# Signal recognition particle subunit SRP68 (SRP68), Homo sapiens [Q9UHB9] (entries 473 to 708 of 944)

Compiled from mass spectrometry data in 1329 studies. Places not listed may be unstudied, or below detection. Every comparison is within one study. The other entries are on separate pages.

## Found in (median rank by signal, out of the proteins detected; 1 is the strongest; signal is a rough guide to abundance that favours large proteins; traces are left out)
OV231 cells; rank 1500 of 7200 (1 study)
SK-N-SH cells; rank 1000 of 3300 (1 study)
ALL-SIL cells; rank 1000 of 3300 (1 study)
skin fibroblasts; rank 1100 of 3900 (8 studies, middle half 970 to 1300)
ovarian tumor; rank 1500 of 7300 (3 studies, 1100 to 1800)
P12-ICHIKAWA cells; rank 1000 of 3300 (1 study)
SW48 cells; rank 1000 of 3400 (1 study)
adrenal medulla; rank 870 of 2400 (1 study)
C1R cells; rank 830 of 2200 (1 study)
NCI-H23 cells; rank 1300 of 5400 (2 studies, 890 to 1700)
kidney tubulointerstitium; rank 1500 of 6800 (1 study)
skeletal muscle myotubes; rank 1000 of 3400 (2 studies, 430 to 1600)
DAOY cells; rank 1400 of 5900 (2 studies, 1300 to 1400)
PEER cells; rank 1000 of 3400 (1 study)
HFE cells; rank 720 of 1700 (1 study)
head and neck squamous cell carcinoma tumor; rank 1700 of 9200 (1 study)
SK-OV-3 cells; rank 1200 of 4400 (4 studies, 740 to 1400)
BEAS-2B cells; rank 890 of 2500 (3 studies, 430 to 1700)
intestinal organoid monolayers (Homo sapiens with microbial community); rank 1400 of 6300 (1 study)
brown adipocytes; rank 990 of 3100 (1 study)
umbilical vein endothelial cells; rank 1100 of 4100 (6 studies, 660 to 1700)
LN-229 cells; rank 960 of 2900 (1 study)
mature monocyte-derived dendritic cells (Homo sapiens with human herpesvirus 2); rank 1100 of 3800 (1 study)
KGN cells; rank 1100 of 4100 (3 studies, 1100 to 1600)
embryo; rank 620 of 1200 (1 study)
iPSC-derived cardiomyocytes; rank 1200 of 4600 (8 studies, middle half 1100 to 1900)
ChiPS4 cells; rank 1100 of 3900 (1 study)
AMO-1 cells; rank 1100 of 3900 (2 studies, 1000 to 1300)
coronary artery smooth muscle cells; rank 1100 of 3600 (2 studies)
PeTa cells; rank 1100 of 3700 (1 study)
epidermis of skin equivalent; rank 1100 of 3700 (1 study)
MD55A3 cells; rank 1600 of 7700 (1 study)
olfactory neuroepithelial cells; rank 990 of 2900 (1 study)
LM3 cells; rank 1300 of 5300 (1 study)
mammary xenograft tumor (Homo sapiens with Mus musculus); rank 1700 of 8100 (1 study)
BT12 cells; rank 890 of 2400 (1 study)
SUP-T1 cells; rank 960 of 2700 (2 studies, 830 to 1100)
HEL cells; rank 1400 of 5500 (1 study)
SQ20B cells; rank 1100 of 3200 (1 study)
mature monocyte-derived dendritic cells (Homo sapiens with human herpesvirus 1); rank 1100 of 3800 (1 study)
22Rv1 cells; rank 1300 of 5100 (9 studies, middle half 860 to 1800)
colon goblet cells; rank 1500 of 6800 (1 study)
induced regulatory T cells; rank 1100 of 3500 (1 study)
NUGC-4 cells; rank 900 of 2300 (1 study)
JSQ-3 cells; rank 1100 of 3300 (1 study)
podocytes; rank 960 of 2700 (2 studies, 850 to 1100)
D283 Med cells; rank 1800 of 9600 (1 study)
hematopoietic stem cells; rank 1100 of 3500 (1 study)
endothelial colony forming cells; rank 1700 of 8300 (1 study)
metastatic pancreatic ductal adenocarcinoma tumor; rank 1600 of 7000 (1 study)
coronary artery endothelial cells; rank 1200 of 3900 (4 studies, 600 to 2400)
Burkitt lymphoma tumor; rank 1300 of 4900 (1 study)
bronchial epithelial cells; rank 1100 of 3700 (3 studies, 1100 to 1200)
786-O cells; rank 820 of 1900 (2 studies, 810 to 830)
germinal vesicle oocytes; rank 1500 of 6000 (1 study)
pancreatic tumor epithelium; rank 1100 of 3200 (1 study)
patient-derived glioblastoma cells; rank 1200 of 4100 (1 study)
ES-2 cells; rank 1300 of 4800 (1 study)
monocytes (Homo sapiens with Zika virus); rank 1000 of 2800 (1 study)
HPAF-II cells; rank 1200 of 3800 (2 studies, 1000 to 1300)
adipose-derived stem cells; rank 1100 of 3100 (1 study)
maternal-fetal contact region; rank 660 of 1200 (1 study)
LS174T cells; rank 1300 of 4700 (2 studies, 1200 to 1500)
meibomian gland carcinoma cells; rank 1200 of 3800 (1 study)
EGI-1 cells; rank 1500 of 5800 (1 study)
neural stem cell spheroids; rank 990 of 2600 (1 study)
Capan-2 cells; rank 940 of 2400 (3 studies, 720 to 990)
colorectal cancer organoids; rank 1500 of 6200 (3 studies, 780 to 1700)
Ramos cells; rank 1300 of 4500 (5 studies, 800 to 2000)
iPSC-derived midbrain progenitor cells; rank 1600 of 6700 (1 study)
SW1710 cells; rank 980 of 2500 (1 study)
prostate; rank 1300 of 4700 (2 studies, 1200 to 1400)
Merkel cell carcinoma xenograft tumor (Homo sapiens with Mus musculus); rank 2000 of 11000 (1 study)
OMM2.5 cells; rank 1100 of 3400 (1 study)
cortical plate; rank 990 of 2600 (1 study)
NUGC cells; rank 930 of 2200 (1 study)
low-grade serous ovarian carcinoma cell lines; rank 1400 of 5500 (1 study)
prostate cancer organoids; rank 1700 of 7100 (1 study)
SNU-387 cells; rank 1600 of 6300 (2 studies, 1200 to 1900)
ileum; rank 1200 of 3500 (1 study)
WI-38 cells; rank 1000 of 2500 (1 study)
colon; rank 1300 of 4400 (6 studies, 880 to 2100)
LOUCY cells; rank 1200 of 3600 (1 study)
astrocytes; rank 1300 of 4000 (3 studies, 930 to 1300)
Purkinje cells; rank 1200 of 3400 (1 study)
imBMEP-A cells; rank 1200 of 3500 (1 study)
anterior lens capsule; rank 1500 of 5500 (1 study)
MKN cells; rank 950 of 2200 (1 study)
monocyte-derived mature dendritic cells (Homo sapiens with Human alphaherpesvirus 1); rank 1300 of 3900 (1 study)
soleus muscle; rank 1400 of 4700 (2 studies, 770 to 2000)
peripheral blood leukocytes; rank 1300 of 4100 (1 study)
monocyte-derived mature dendritic cells; rank 1300 of 3900 (1 study)
ACHN cells; rank 1200 of 3400 (1 study)
iPSC-derived midbrain dopaminergic neurons; rank 1700 of 6800 (2 studies, 1500 to 1900)
NCI-H838 cells; rank 1200 of 3100 (1 study)
MNT-1 cells; rank 1600 of 5800 (2 studies, 1100 to 2000)
PL45 cells; rank 1000 of 2500 (1 study)
brain organoids (Homo sapiens with Oropouche virus); rank 1500 of 5200 (1 study)
honeycomb cyst airway; rank 1200 of 3500 (1 study)
monocyte-derived macrophages; rank 1300 of 3900 (10 studies, middle half 1100 to 1700)
SeAx cells; rank 1200 of 3500 (1 study)
CD8+ T cells; rank 1100 of 2600 (3 studies, 900 to 1300)
OKF6/TERT1 cells; rank 1300 of 4100 (1 study)
HCC1937 cells; rank 1300 of 4100 (1 study)
HFE145 cells; rank 1000 of 2400 (1 study)
paraganglioma; rank 1200 of 3500 (1 study)
SUIT-2.028 cells; rank 870 of 1700 (1 study)
adrenal gland; rank 1700 of 6300 (3 studies, 1600 to 1900)
mature monocyte-derived dendritic cells; rank 1300 of 3800 (1 study)
MDA-MB-415 cells; rank 1300 of 4000 (1 study)
SCC-25 cells; rank 1200 of 3300 (1 study)
cardiac endothelial cells; rank 1900 of 8400 (1 study)
brain endothelial cells; rank 1900 of 8500 (1 study)
BeWo b30 cells; rank 1300 of 4000 (1 study)
cardiac fibroblasts; rank 1200 of 3200 (2 studies, 850 to 1500)
A431/CCKBR cells; rank 1300 of 3500 (1 study)
prostate tumor orthograft (Homo sapiens with Mus musculus); rank 1100 of 3000 (1 study)
monocyte-derived mature dendritic cells (Homo sapiens with Human alphaherpesvirus 2); rank 1300 of 3900 (1 study)
HPDE cells; rank 1100 of 2500 (1 study)
LN-18 cells; rank 1000 of 2300 (1 study)
HSMM-C3 cells; rank 1400 of 4100 (1 study)
CD8+ T cell clones; rank 1100 of 2800 (1 study)
Caki-2 cells; rank 1200 of 3300 (1 study)
cardiac organoids; rank 1600 of 5200 (2 studies, 1400 to 1700)
liver; rank 1500 of 4700 (20 studies, middle half 1400 to 1800)
reticulocytes; rank 740 of 1200 (1 study)
HPAC cells; rank 1100 of 2400 (3 studies, 550 to 1200)
colon organoids; rank 1300 of 3300 (3 studies, 740 to 1500)
hippocampal graft (Homo sapiens with Mus musculus); rank 1900 of 7600 (1 study)
hESC-derived organoids; rank 1800 of 7200 (1 study)
epithelial cells; rank 1200 of 2900 (1 study)
cortical neurons; rank 1000 of 2200 (1 study)
nasal epithelium ALI culture (Homo sapiens with Severe acute respiratory syndrome coronavirus 2); rank 1400 of 4300 (1 study)
HGEK-16 gingival keratinocytes (Homo sapiens with Aggregatibacter aphrophilus with Aggregatibacter actinomycetemcomitans); rank 1300 of 3300 (1 study)
RT-112 cells; rank 1100 of 2600 (2 studies, 1000 to 1200)
kidney endothelial cells; rank 2000 of 8500 (1 study)
lung endothelial cells; rank 2000 of 8500 (1 study)
keratinocytes; rank 1400 of 4100 (6 studies, 900 to 2000)
liver endothelial cells; rank 2000 of 8400 (1 study)
colorectal adenoma; rank 1600 of 5200 (2 studies, 1500 to 1700)
monocytes; rank 1200 of 2900 (4 studies, 980 to 1400)
CFPAC-1 cells; rank 1000 of 2200 (2 studies, 960 to 1100)
placenta; rank 1000 of 2100 (2 studies, 870 to 1200)
iPSC-derived macrophages; rank 1500 of 4500 (4 studies, 1200 to 1600)
DKFZ-BT40 cells; rank 1700 of 5600 (1 study)
A549-ACE2 cells (Homo sapiens with Severe acute respiratory syndrome-related coronavirus); rank 1700 of 5700 (1 study)
RPTEC/TERT1 cells; rank 1300 of 3300 (2 studies, 1200 to 1400)
HGEK-16 gingival keratinocytes (Homo sapiens with Aggregatibacter aphrophilus); rank 1300 of 3300 (1 study)
1411H cells; rank 1000 of 2100 (1 study)
HBLAK cells; rank 1100 of 2400 (1 study)
diffuse intrinsic pontine glioma cells; rank 1300 of 3300 (1 study)
nasal epithelium ALI culture; rank 1500 of 4300 (1 study)
BT40 cells; rank 1500 of 4600 (1 study)
myotubes; rank 1100 of 2500 (3 studies, 900 to 1500)
adipocytes; rank 1400 of 3700 (2 studies, 540 to 2200)
epidermal keratinocytes; rank 1100 of 2600 (2 studies, 610 to 1700)
foreskin fibroblasts; rank 1200 of 3000 (3 studies, 330 to 1400)
placental villi; rank 1300 of 3200 (1 study)
placental villi (Homo sapiens with Zika virus); rank 1300 of 3200 (1 study)
bone marrow reticulocytes; rank 960 of 1700 (1 study)
Huh7 xenograft tumor (Homo sapiens with Mus musculus); rank 1500 of 4400 (1 study)
induced hepatocytes; rank 1800 of 5900 (1 study)
kidney cortex; rank 1600 of 4600 (2 studies, 1500 to 1600)
CHLA-266 cells; rank 1200 of 2700 (1 study)
intermediate monocytes; rank 1500 of 4100 (1 study)
C-33 A cells; rank 850 of 1400 (1 study)
hepatocyte spheroids; rank 1300 of 3200 (3 studies, 1300 to 1500)
RH36 cells; rank 1500 of 4300 (1 study)
SF188 cells; rank 1200 of 2800 (1 study)
perirhinal cortex; rank 1600 of 4900 (1 study)
transplanted colon organoids; rank 1600 of 4700 (1 study)
Huh-7 Lunet cells; rank 1200 of 2700 (1 study)
iPSC-derived microglia; rank 1900 of 6500 (3 studies, 1100 to 2100)
colorectal tumor; rank 1500 of 4000 (5 studies, 1100 to 1900)
ECRF24 cells; rank 1400 of 3300 (1 study)
CA1 region of hippocampus; rank 1700 of 5300 (1 study)
bone marrow leukemic blasts; rank 1100 of 2200 (1 study)
blood outgrowth endothelial cells; rank 2200 of 8300 (1 study)
liver metastasis; rank 2000 of 7000 (1 study)
2102Ep cells; rank 1300 of 3200 (1 study)
3D bone model; rank 1400 of 3300 (1 study)
rectal cancer; rank 1500 of 4000 (1 study)
NCI-H1975 cells; rank 1800 of 5500 (2 studies, 1200 to 2400)
iPSC-derived neural stem cells (Homo sapiens with Zika virus); rank 930 of 1500 (1 study)
SK-MEL-147 cells; rank 2200 of 8000 (1 study)
chronic lymphocytic leukemia cells; rank 1500 of 3800 (3 studies, 850 to 1600)
skeletal muscle fibers; rank 1300 of 2800 (2 studies, 470 to 2100)
Caki-1 cells; rank 1100 of 2200 (3 studies, 540 to 1200)
craniopharyngioma; rank 1500 of 3600 (1 study)
iPSC-derived neural stem cells (Homo sapiens with Dengue virus); rank 950 of 1500 (1 study)
HGEK-16 gingival keratinocytes; rank 1400 of 3100 (1 study)
macrophages; rank 1500 of 3600 (2 studies, 1300 to 1600)
epidermis; rank 1200 of 2200 (2 studies, 840 to 1500)
HFF cells infected with parasites (Toxoplasma gondii with Homo sapiens); rank 1600 of 4000 (1 study)
MO3.13 cells; rank 1100 of 1800 (4 studies, 910 to 1200)
colon mucosa; rank 1500 of 3700 (4 studies, 1400 to 1800)
tonsil; rank 1800 of 5000 (1 study)
entorhinal cortex; rank 1700 of 4800 (1 study)
B cells; rank 1700 of 4900 (2 studies, 1500 to 2000)
choroid plexus organoids; rank 2000 of 6300 (1 study)
iPSC-derived neural stem cells; rank 980 of 1500 (1 study)
teratoma; rank 1500 of 3400 (1 study)
EBC-1 cells; rank 1800 of 5000 (2 studies, 1300 to 2200)
H1944 cells; rank 1300 of 2700 (1 study)
thymus; rank 1400 of 3100 (1 study)
iPSC-derived cardiomyocyte differentiation culture; rank 1700 of 4400 (1 study)
BLM cells; rank 2200 of 7700 (1 study)
HMEC-1 cells; rank 1500 of 3300 (1 study)
Hs 766T cells; rank 1200 of 2400 (2 studies, 1200 to 1300)
brain; rank 1800 of 5100 (3 studies, 1700 to 2400)
hepatocytes; rank 1500 of 3500 (7 studies, 1100 to 1900)
bile duct; rank 1800 of 4600 (1 study)
IMR-32 cells; rank 1500 of 3200 (1 study)
gastric tumor tissue; rank 1000 of 1500 (1 study)
dentate gyrus; rank 1800 of 4900 (1 study)
oral squamous cell carcinoma tissue; rank 1100 of 1700 (1 study)
skin; rank 1600 of 3400 (9 studies, middle half 1400 to 1700)
HEK293T cells (Homo sapiens with Severe acute respiratory syndrome coronavirus 2); rank 1900 of 5200 (1 study)
oral squamous cell carcinoma; rank 1800 of 4600 (1 study)
HGEK-16 gingival keratinocytes (Homo sapiens with Aggregatibacter actinomycetemcomitans); rank 1500 of 3300 (1 study)
gastric tumor tissue immune cells; rank 1100 of 1600 (1 study)
ascending colon; rank 1300 of 2300 (1 study)
SUIT-2 cells; rank 1300 of 2300 (2 studies, 1100 to 1500)
fibroblastic foci; rank 1400 of 2700 (1 study)
distal colon; rank 1100 of 1600 (1 study)
heart; rank 1400 of 2800 (1 study)
cerebellum; rank 1700 of 3700 (4 studies, 1100 to 2500)
H1688 cells; rank 1300 of 2200 (1 study)
PANC-1 and stellate cell co-culture; rank 1200 of 2000 (1 study)
HCT-15 cells; rank 2100 of 5900 (2 studies, 1100 to 3200)
OMM2.3 cells; rank 1600 of 3300 (1 study)
urinary bladder; rank 1900 of 4600 (1 study)
olfactory mucosa; rank 1600 of 3300 (1 study)
skin tumor; rank 2200 of 6500 (1 study)
right atrial appendage; rank 1800 of 3900 (1 study)
endometrium; rank 1800 of 4000 (1 study)